Title: selA, L-seryl-tRNA(Sec) selenium transferase in Pseudomonas putida

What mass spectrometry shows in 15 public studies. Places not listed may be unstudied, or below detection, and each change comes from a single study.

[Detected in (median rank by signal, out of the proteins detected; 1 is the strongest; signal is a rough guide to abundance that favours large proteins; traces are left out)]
* cultured cells  rank 1000 of 1900 (15 studies, middle half 820 to 1200)

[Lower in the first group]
* engineered Pseudomonas putida KT2440 strain 2162 cells; gacA deletion vs parent strain: 4.9-fold (n=4)
* engineered Pseudomonas putida KT2440 strain grown in M9 minimal medium; p-coumarate added to D-alanine and L-malate vs D-alanine and L-malate alone: 2.7-fold (n=3)
* Pseudomonas putida KT2440 strain HGL0496 cultured in M9 glucose medium; isoprenol vs no isoprenol: 3.3-fold (n=3)
* Pseudomonas putida KT2440 strain HGL0638 cultured in M9 glucose medium; isoprenol vs no isoprenol: quantified only in 0638 no isoprenol (n=3)
* Pseudomonas putida KT2440 strain HGL0640 cultured in M9 glucose medium; isoprenol vs no isoprenol: 2.9-fold (n=3)
* cells of engineered Pseudomonas putida KT2440 strains; evolved strain LSM1 vs parental strain JE3692, both in high sugar mixture medium: 1.9-fold (n=4)
* Pseudomonas putida KT2440 engineered strain 2595; 24 h vs 8 h in deepwell plates: 1.8-fold (n=3)
* Pseudomonas putida KT2440 engineered strain 2595; 48 h vs 8 h in deepwell plates: 1.8-fold (n=3)
* Pseudomonas putida KT2440 engineered strain 2595; 24 h vs 8 h in tubes: 1.6-fold (n=3)
* Pseudomonas putida KT2440 engineered strain 2595; 48 h vs 8 h in tubes: 1.7-fold (n=3)
* Pseudomonas putida KT2440 CRISPRi strains engineered for isoprenol production; CRISPRi PP_0368+PP_0437 vs control strain: 2.7-fold (n=3)
* Pseudomonas putida KT2440 CRISPRi strains engineered for isoprenol production; CRISPRi PP_0368+PP_0528+PP_0812 vs control strain: 3-fold (n=3)
* Pseudomonas putida KT2440 CRISPRi strains engineered for isoprenol production; CRISPRi PP_0368+PP_0812+PP_4189 vs control strain: 3.9-fold (n=3)
* Pseudomonas putida KT2440 CRISPRi strains engineered for isoprenol production; CRISPRi PP_0812+PP_2136 vs control strain: 3.2-fold (n=3)
* genome-reduced Pseudomonas putida KT2440 SEM1.4 cells grown on acetate minimal medium; acetate-evolved clone vs parental strain, both grown in 100 mM acetate: 65-fold (n=4)
* genome-reduced Pseudomonas putida KT2440 SEM1.4 cells grown on acetate minimal medium; gacA E197K and fabB L77P double mutant vs parental strain, both grown in 100 mM acetate: 14-fold (n=4)